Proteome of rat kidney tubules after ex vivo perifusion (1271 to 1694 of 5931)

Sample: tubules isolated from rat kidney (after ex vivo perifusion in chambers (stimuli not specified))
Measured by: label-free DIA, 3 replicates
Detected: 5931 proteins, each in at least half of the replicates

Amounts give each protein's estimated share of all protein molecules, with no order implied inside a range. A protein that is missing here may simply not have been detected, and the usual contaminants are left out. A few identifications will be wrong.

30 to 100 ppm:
gene,protein
AABR07004112.1,Matrin-3
Abcb10,ATP binding cassette subfamily B member 10
Abcb8,Mitochondrial potassium channel ATP-binding subunit
Abcf2,ATP binding cassette subfamily F member 2
Abhd16a,Phosphatidylserine lipase ABHD16A
Acad11,Acyl-CoA dehydrogenase family member 11
Acbd3,Golgi resident protein GCP60
Acbd5,Acyl-CoA-binding domain-containing protein 5
Acot1,Acyl-coenzyme A thioesterase 1
Acp2,Lysosomal acid phosphatase
Acss2,Propionate--CoA ligase
Acta1,"Actin, alpha skeletal muscle"
Actr1b,Actin related protein 1B
Adk,Adenosine kinase
Adprs,ADP-ribosylhydrolase ARH3
Adss2,Adenylosuccinate synthetase isozyme 2
Aga,N(4)-(Beta-N-acetylglucosaminyl)-L-asparaginase
Agpat1,1-acyl-sn-glycerol-3-phosphate acyltransferase
Agpat3,1-acylglycerol-3-phosphate O-acyltransferase 3
Agpat4,1-acyl-sn-glycerol-3-phosphate acyltransferase delta
Ahdc1,"AT hook, DNA binding motif, containing 1"
Ahsa1,Activator of Hsp90 ATPase activity 1
Aimp1,Aminoacyl tRNA synthetase complex-interacting multifunctional protein 1
Akr1c1,"Aldo-keto reductase family 1, member C1"
Aldh16a1,Aldehyde dehydrogenase family 16 member A1
Aldh1b1,"Aldehyde dehydrogenase X, mitochondrial"
Alyref,Aly/REF export factor
Ap1b1,AP-1 complex subunit beta-1
Ap1m1,AP-1 complex subunit mu-1
Ap2a1,AP-2 complex subunit alpha
Api5,Apoptosis inhibitor 5
Aqp2,Aquaporin-2
Arg2,"Arginase-2, mitochondrial"
Armc1,Armadillo repeat-containing protein 1
Arrdc1,Arrestin domain-containing protein 1
Asah1,Acid ceramidase
Atic,Bifunctional purine biosynthesis protein ATIC
Bcl2l1,Bcl-2-like protein 1
Bles03,UPF0696 protein C11orf68 homolog
Bola1,BolA family member 1
Bola2l2,"BolA family member 2, pseudogene 1"
Bpnt1,"3'(2'),5'-bisphosphate nucleotidase 1"
Btf3,Transcription factor BTF3
Btf3l5,Transcription factor BTF3
C1h19orf12,Similar to CG3740-PA
C5,Complement C5
Cand1,Cullin-associated NEDD8-dissociated protein 1
Capn1,Calpain-1 catalytic subunit
Capn2,Calpain-2 catalytic subunit
Capza1,F-actin-capping protein subunit alpha-1
Ccdc47,PAT complex subunit CCDC47
Ccdc51,Mitochondrial potassium channel
Ccdc90b,"Coiled-coil domain-containing protein 90B, mitochondrial"
Cd200,OX-2 membrane glycoprotein
Cd2ap,CD2-associated protein
Cd34,CD34 molecule
Cd36,Platelet glycoprotein 4
Cd47,Leukocyte surface antigen CD47
Cd48,CD48 antigen
Cd82,CD82 antigen
Ces2b,Carboxylic ester hydrolase
Chmp1a,Charged multivesicular body protein 1a
Chmp2a,Charged multivesicular body protein 2a
Chmp6,Charged multivesicular body protein 6
Cisd2,CDGSH iron-sulfur domain-containing protein 2
Clpb,Mitochondrial disaggregase
Cmc1,COX assembly mitochondrial protein
Cnpy3,Canopy FGF signaling regulator 3
Col1a1,Collagen alpha-1(I) chain
Copb1,Coatomer subunit beta
Copb2,Coatomer subunit beta'
Copg1,Coatomer subunit gamma-1
Copg2,Coatomer subunit gamma-2
Cops2,COP9 signalosome complex subunit 2
Copz1,Coatomer subunit zeta
Coq10b,"Coenzyme Q-binding protein COQ10 homolog B, mitochondrial"
Coq3,"Ubiquinone biosynthesis O-methyltransferase, mitochondrial"
Coq4,"Ubiquinone biosynthesis protein COQ4 homolog, mitochondrial"
Coq5,"2-methoxy-6-polyprenyl-1,4-benzoquinol methylase, mitochondrial"
Coro1b,Coronin-1B
Coro2b,Coronin
Cox15,Cytochrome c oxidase assembly homolog COX15
Cpne3,Copine 3
Cpped1,Serine/threonine-protein phosphatase CPPED1
Csad,Cysteine sulfinic acid decarboxylase
Ctsc,Dipeptidyl peptidase 1
Ctsl,Procathepsin L
Cygb,Cytoglobin
Cyp2e1,Cytochrome P450 2E1
Dad1,Dolichyl-diphosphooligosaccharide--protein glycosyltransferase subunit DAD1
Dbnl,Drebrin-like protein
Dcakd,Dephospho-CoA kinase domain-containing protein
Dctn1,Dynactin subunit 1
Ddx17,DEAD-box helicase 17
Dennd4b,DENN domain containing 4B
Dhodh,"Dihydroorotate dehydrogenase (quinone), mitochondrial"
Dlg1,Disks large homolog 1
Dnaja1,DnaJ homolog subfamily A member 1
Dnaja2,DnaJ homolog subfamily A member 2
Dnajc11,"DnaJ (Hsp40) homolog, subfamily C, member 11"
Dnajc5,DnaJ homolog subfamily C member 5
Dnm1l,Dynamin-1-like protein
Dpm1,Dolichol-phosphate mannosyltransferase subunit 1
Dpm3,Dolichol-phosphate mannosyltransferase subunit 3
Dpp3,Dipeptidyl peptidase 3
Echdc1,Ethylmalonyl-CoA decarboxylase
Ecsit,"Evolutionarily conserved signaling intermediate in Toll pathway, mitochondrial"
Edf1,Endothelial differentiation-related factor 1
Eefsec,Eefsec protein
Efhd2,EF-hand domain-containing protein D2
Eftud2,116 kDa U5 small nuclear ribonucleoprotein component
Ehd4,EH-domain containing 4
Eif1,Eukaryotic translation initiation factor 1
Eif2s3y,"Eukaryotic translation initiation factor 2 subunit 3, Y-linked"
Eif3a,Eukaryotic translation initiation factor 3 subunit A
Eif3i,Eukaryotic translation initiation factor 3 subunit I
Eif3l,Eukaryotic translation initiation factor 3 subunit L
Eif4e,Eukaryotic translation initiation factor 4E
Eif4g1,Eukaryotic translation initiation factor 4 gamma 1
Eif4g2,Eukaryotic translation initiation factor 4 gamma 2
Eif6,Eukaryotic translation initiation factor 6
Emc1,ER membrane protein complex subunit 1
Emc4,ER membrane protein complex subunit 4
Emc8,ER membrane protein complex subunit 8
Eml1,Echinoderm microtubule-associated protein-like 1
Eml2,Echinoderm microtubule-associated protein-like 2
Endog,Endonuclease
Epcam,Epithelial cell adhesion molecule
Ergic1,Endoplasmic reticulum-Golgi intermediate compartment protein
Ergic3,Endoplasmic reticulum-Golgi intermediate compartment protein
Evi5,Ecotropic viral integration site 5
Exoc3l2,Exocyst complex component 3-like 2
Exoc7,Exocyst complex component 7
F11r,Junctional adhesion molecule A
Fabp5,Fatty acid-binding protein 5
Fam241b,Family with sequence similarity 241 member B
Farsa,Phenylalanine--tRNA ligase alpha subunit
Farsb,Phenylalanine--tRNA ligase beta subunit
Fcer1g,High affinity immunoglobulin epsilon receptor subunit gamma
Fhit,Bis(5'-adenosyl)-triphosphatase
Fkbp4,Peptidyl-prolyl cis-trans isomerase FKBP4
Fkbp8,Peptidyl-prolyl cis-trans isomerase FKBP8
Fkbp9,Peptidyl-prolyl cis-trans isomerase FKBP9
Flot2,Flotillin-2
Fmnl2,Formin-like 2
Fmo5,Flavin-containing monooxygenase 5
Fn3k,protein-ribulosamine 3-kinase
Fn3krp,protein-ribulosamine 3-kinase
Fubp1,Far upstream element-binding protein 1
G3bp2,G3BP stress granule assembly factor 2
Galnt2,Polypeptide N-acetylgalactosaminyltransferase
Gars1,Glycine--tRNA ligase
Gchfr,GTP cyclohydrolase 1 feedback regulatory protein
Gdi1,Rab GDP dissociation inhibitor alpha
Gfm1,"Elongation factor G, mitochondrial"
Ggt5,Glutathione hydrolase 5 proenzyme
Gipc1,PDZ domain-containing protein GIPC1
Glipr2,GLI pathogenesis-related 2
Glmp,Glycosylated lysosomal membrane protein
Gnaq,Guanine nucleotide-binding protein G(q) subunit alpha
Gnb1,Guanine nucleotide-binding protein G(I)/G(S)/G(T) subunit beta-1
Gorasp2,Golgi reassembly-stacking protein 2
Gprc5c,G-protein coupled receptor family C group 5 member C
Gps1,COP9 signalosome complex subunit 1
Grb10,Growth factor receptor-bound protein 10
Grb2,Growth factor receptor-bound protein 2
Gspt1,G1 to S phase transition 1
H1-1,Histone H1.1
Hddc2,5'-deoxynucleotidase HDDC2
Hgs,Hepatocyte growth factor-regulated tyrosine kinase substrate
Hint3,Adenosine 5'-monophosphoramidase HINT3
Hmox2,Heme oxygenase 2
Hnrnph3,Heterogeneous nuclear ribonucleoprotein H3
Hnrnpr,Heterogeneous nuclear ribonucleoprotein R
Hpcal1,Hippocalcin-like protein 1
Hpx,Hemopexin
Hscb,HscB mitochondrial iron-sulfur cluster co-chaperone
Hsd17b11,Estradiol 17-beta-dehydrogenase 11
Hspa12b,Heat shock protein family A (Hsp70) member 12B
Hspa1a,Heat shock 70 kDa protein 1A
Hyi,Putative hydroxypyruvate isomerase
Idnk,Probable gluconokinase
Ier3ip1,Immediate early response 3-interacting protein 1
Igfbp6,Insulin-like growth factor-binding protein 6
Iqgap1,IQ motif containing GTPase activating protein 1
Ist1,IST1 homolog
Itga1,Integrin alpha-1
Itpa,Inosine triphosphate pyrophosphatase
Itpkb,Inositol-trisphosphate 3-kinase B
Khsrp,Far upstream element-binding protein 2
Klc4,Kinesin light chain 4
Kras,GTPase KRas
Krt7,"Keratin, type II cytoskeletal 7"
Kynu,Kynureninase
L3hypdh,trans-L-3-hydroxyproline dehydratase
Lamp2,Lysosome-associated membrane glycoprotein 2
Lamtor1,Ragulator complex protein LAMTOR1
Lamtor3,Ragulator complex protein LAMTOR3
Lamtor5,Ragulator complex protein LAMTOR5
Lclat1,Lysocardiolipin acyltransferase 1
Letmd1,LETM1 domain containing 1
Lgals1,Galectin-1
Lhpp,Phospholysine phosphohistidine inorganic pyrophosphate phosphatase
Lima1,LIM domain and actin-binding protein 1
Lmo7,LIM domain 7
Lpcat3,Lysophospholipid acyltransferase 5
Lsm3,U6 snRNA-associated Sm-like protein LSm3
Lsm8,U6 snRNA-associated Sm-like protein LSm8
Lta4h,Leukotriene A-4 hydrolase
Lyrm2,LYR motif-containing protein 2
Lztfl1,Leucine zipper transcription factor-like protein 1
Man2b1,Alpha-mannosidase
Map2k2,Dual specificity mitogen-activated protein kinase kinase 2
Mapk1,Mitogen-activated protein kinase 1
Mapk3,Mitogen-activated protein kinase 3
Mapre3,Microtubule-associated protein RP/EB family member 3
Mat2a,S-adenosylmethionine synthase isoform type-2
Matr3,Matrin-3
Mecp2,Methyl-CpG-binding protein 2
Mfap2,Microfibril associated protein 2
Mfap3l,Microfibrillar-associated protein 3-like
Mfge8,Lactadherin
Mif,Macrophage migration inhibitory factor
Mipep,Mitochondrial intermediate peptidase
Mmaa,Metabolism of cobalamin associated A
Mogs,Mannosyl-oligosaccharide glucosidase
Mri1,Methylthioribose-1-phosphate isomerase
Mrpl11,Large ribosomal subunit protein uL11m
Mrpl13,Mitochondrial ribosomal protein L13
Mrpl14,Large ribosomal subunit protein uL14m
Mrpl15,Large ribosomal subunit protein uL15m
Mrpl16,Large ribosomal subunit protein uL16m
Mrpl19,Large ribosomal subunit protein bL19m
Mrpl2,Large ribosomal subunit protein uL2m
Mrpl27,Mitochondrial ribosomal protein L27
Mrpl43,Large ribosomal subunit protein mL43
Mrpl47,Large ribosomal subunit protein uL29m
Mrpl58,Large ribosomal subunit protein mL62
Mrpl9,Large ribosomal subunit protein bL9m
Mrps10,Small ribosomal subunit protein uS10m
Mrps15,Small ribosomal subunit protein uS15m
Mrps18b,Small ribosomal subunit protein mS40
Mrps22,Mitochondrial ribosomal protein S22
Mrps34,Mitochondrial ribosomal protein S34
Mrps6,Small ribosomal subunit protein bS6m
Mrps7,Small ribosomal subunit protein uS7m
Mxra7,Matrix remodeling associated 7
Mycbp,Myc binding protein
Myh11,Myosin-11
Myof,Myoferlin
Nampt,Nicotinamide phosphoribosyltransferase
Naxe,NAD(P)H-hydrate epimerase
Ndufaf1,"Complex I intermediate-associated protein 30, mitochondrial"
Nenf,Neudesin
Nfu1,"NFU1 iron-sulfur cluster scaffold homolog, mitochondrial"
Nid2,Nidogen-2
Nipsnap2,Glioblastoma amplified sequence
Nln,"Neurolysin, mitochondrial"
Nmnat3,Nicotinamide-nucleotide adenylyltransferase
Nmral1,NmrA-like family domain-containing protein 1
Nop10,Nucleolar protein 10
Nop56,Nucleolar protein 56
Npepps,Aminopeptidase
Npl,N-acetylneuraminate lyase
Nptn,Neuroplastin
Nrm,Nurim
Nt5e,5'-nucleotidase
Nucb2,Nucleobindin-2
Nudt5,ADP-sugar pyrophosphatase
Nutf2,Nuclear transport factor 2
Ociad2,OCIA domain containing 2
Otub1,Ubiquitin thioesterase OTUB1
Pacsin2,Protein kinase C and casein kinase substrate in neurons 2 protein
Palm3,Interleukin 27 receptor subunit alpha
Pals2,"Protein associated with LIN7 2, MAGUK p55 family member"
Pcbp1,Poly(rC) binding protein 1
Pdap1,28 kDa heat- and acid-stable phosphoprotein
Pdcd6,Programmed cell death protein 6
Pex11a,Peroxisomal membrane protein 11A
Pfdn6,Prefoldin subunit 6
Pfkl,"ATP-dependent 6-phosphofructokinase, liver type"
Pfn2,Profilin-2
Pgls,6-phosphogluconolactonase
Pin1,Peptidyl-prolyl cis-trans isomerase
Pip4k2c,Phosphatidylinositol 5-phosphate 4-kinase type-2 gamma
Pklr,Pyruvate kinase PKLR
Plec,Plectin
Pllp,Plasmolipin
Plpp3,Phospholipid phosphatase 3
Pmm2,Phosphomannomutase
Pnpt1,polyribonucleotide nucleotidyltransferase
Ppa1,Inorganic pyrophosphatase
Ppil1,Peptidyl-prolyl cis-trans isomerase
Ppox,Amine oxidase
Ppp1cc,Serine/threonine-protein phosphatase PP1-gamma catalytic subunit
Ppp1r2,Protein phosphatase inhibitor 2
Prkra,Interferon-inducible double-stranded RNA-dependent protein kinase activator A
Prps1,Ribose-phosphate pyrophosphokinase 1
Prxl2a,Peroxiredoxin-like 2A
Psap,Prosaposin
Psma6,Proteasome subunit alpha type-6
Psmb2,Proteasome subunit beta type-2
Psmb3,Proteasome subunit beta type-3
Psmc3,26S proteasome regulatory subunit 6A
Psmc4,26S proteasome regulatory subunit 6B
Psmc6,"Proteasome 26S subunit, ATPase 6"
Psmd11,26S proteasome non-ATPase regulatory subunit 11
Psmd12,"Proteasome 26S subunit, non-ATPase 12"
Psmd13,26S proteasome non-ATPase regulatory subunit 13
Psmd14,"Proteasome (Prosome, macropain) 26S subunit, non-ATPase, 14"
Psmd2,26S proteasome non-ATPase regulatory subunit 2
Psmd3,"Proteasome (Prosome, macropain) 26S subunit, non-ATPase, 3"
Psmd6,26S proteasome non-ATPase regulatory subunit 6
Psmd8,26S proteasome non-ATPase regulatory subunit 8
Puf60,Poly(U)-binding-splicing factor PUF60
Pxmp2,Peroxisomal membrane protein 2
Pxn,Paxillin
Pycr3,Pyrroline-5-carboxylate reductase 3
Rab18,Ras-related protein Rab-18
Rab21,Ras-related protein Rab-21
Rab23,"RAB23, member RAS oncogene family"
Rab29,Ras-related protein Rab-7L1
Rars1,"Arginine--tRNA ligase, cytoplasmic"
Rasip1,Ras interacting protein 1
Rbm47,RNA-binding protein 47
Rbm8a,RNA-binding protein 8A
Rbpms,RNA-binding protein with multiple splicing
Rcc1,Regulator of chromosome condensation
Rexo2,"Oligoribonuclease, mitochondrial"
Rheb,GTP-binding protein Rheb
Rhog,Ras homolog family member G
Rhot2,Mitochondrial Rho GTPase 2
Rmdn3,Regulator of microtubule dynamics protein 3
Rmnd1,Required for meiotic nuclear division 1 homolog
Rnh1,Ribonuclease inhibitor
Rnpep,Aminopeptidase B
Rps10,Small ribosomal subunit protein eS10
Rps5,Small ribosomal subunit protein uS7
Rraga,Ras-related GTP-binding protein A
Rragc,Ras-related GTP-binding protein
Rrbp1,Ribosome binding protein 1
RT1-CE1,"RT1 class Ia, locus A2"
RT1-Db1,"Rano class II histocompatibility antigen, D-1 beta chain"
Rtca,RNA 3'-terminal phosphate cyclase
Rtn4ip1,Reticulon 4 interacting protein 1
Rufy1,RUN and FYVE domain containing 1
Rufy3,Protein RUFY3
Ruvbl1,RuvB-like 1
Sarnp,SAP domain-containing ribonucleoprotein
Sbds,Ribosome maturation protein SBDS
Scarb2,Lysosome membrane protein 2
Scly,Selenocysteine lyase
Sdf2l1,Stromal cell-derived factor 2-like 1
Sdhc,"Succinate dehydrogenase cytochrome b560 subunit, mitochondrial"
Sec13,Protein SEC13 homolog
Sec31a,Protein transport protein Sec31A
Selenos,Selenoprotein S
Sephs1,"Selenide, water dikinase 1"
Septin9,Septin-9
Serhl2,Serine hydrolase-like 2
Serpina1,Alpha-1-antiproteinase
Serpinf1,Serpin family F member 1
Sf3b6,"Splicing factor 3B, subunit 6"
Sfxn3,Sideroflexin-3
Sgta,Small glutamine-rich tetratricopeptide repeat-containing protein alpha
Sigirr,Single Ig IL-1-related receptor
Slc15a2,Solute carrier family 15 member 2
Slc17a3,Solute carrier family 17 member 3
Slc22a12,Solute carrier family 22 member 12
Slc23a1,Solute carrier family 23 member 1
Slc25a22,Mitochondrial glutamate carrier 1
Slc25a30,Kidney mitochondrial carrier protein 1
Slc25a35,"Solute carrier family 25, member 35"
Slc25a51,Mitochondrial nicotinamide adenine dinucleotide transporter SLC25A51
Slc30a9,"Proton-coupled zinc antiporter SLC30A9, mitochondrial"
Snrpa,U1 small nuclear ribonucleoprotein A
Snrpa1,Small nuclear ribonucleoprotein polypeptide A'
Snrpf,Sm protein F
Snx1,Sorting nexin-1
Snx12,Sorting nexin 12
Snx9,Sorting nexin
Spryd4,SPRY domain-containing protein 4
Sqor,Sulfide quinone oxidoreductase
Srpra,SRP receptor subunit alpha
Srsf10,Serine and arginine rich splicing factor 10
Srsf5,Serine/arginine-rich splicing factor 5
Ssr1,Translocon-associated protein subunit alpha
Stim1,Stromal interaction molecule 1
Stx4,Syntaxin-4
Sumo1,Small ubiquitin-related modifier 1
Supt4h1,Transcription elongation factor SPT4
Syngr1,Synaptogyrin-1
Tars2,"Threonine--tRNA ligase, mitochondrial"
Tcea1,Transcription elongation factor A protein 1
Tha1,Threonine aldolase 1
Timm50,Mitochondrial import inner membrane translocase subunit TIM50
Timm8a,Mitochondrial import inner membrane translocase subunit Tim8 A
Tjp1,Tight junction protein ZO-1
Tm9sf3,Transmembrane 9 superfamily member
Tmco1,Calcium load-activated calcium channel
Tmed7,Transmembrane emp24 domain-containing protein 7
Tmem11,"Transmembrane protein 11, mitochondrial"
Tmem186,Transmembrane protein 186
Tmt1a,Methyltransferase like 7A
Tmx2,Thioredoxin-related transmembrane protein 2
Tomm22,Mitochondrial import receptor subunit TOM22 homolog
Trmt10c,tRNA methyltransferase 10 homolog C
Tsfm,"Elongation factor Ts, mitochondrial"
Tsg101,Tumor susceptibility gene 101 protein
Tspo,Translocator protein
Ube2k,E2 ubiquitin-conjugating enzyme
Ufm1,Ubiquitin-fold modifier 1
Uggt1,UDP-glucose:glycoprotein glucosyltransferase 1
Umod,Uromodulin
Uqcc2,Ubiquinol-cytochrome-c reductase complex assembly factor 2
Uso1,General vesicular transport factor p115
Vamp7,Vesicle-associated membrane protein 7
Vapb,Vesicle-associated membrane protein-associated protein B
Vnn1,Pantetheinase
Vps26b,VPS26 retromer complex component B
Vta1,Vesicle trafficking 1
Wars2,tryptophan--tRNA ligase
Xdh,Xanthine dehydrogenase/oxidase
Zbtb8os,Protein archease